# Daphnia magna EOG090X0438 (Protein disulfide-isomerase)

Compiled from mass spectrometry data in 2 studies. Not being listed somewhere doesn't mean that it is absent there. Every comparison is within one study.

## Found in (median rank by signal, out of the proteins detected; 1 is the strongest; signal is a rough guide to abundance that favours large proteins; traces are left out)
• whole body [rank 110 of 4400 (1 study)]
• gut [rank 120 of 5000 (1 study)]
• whole organism [rank 130 of 2300 (1 study)]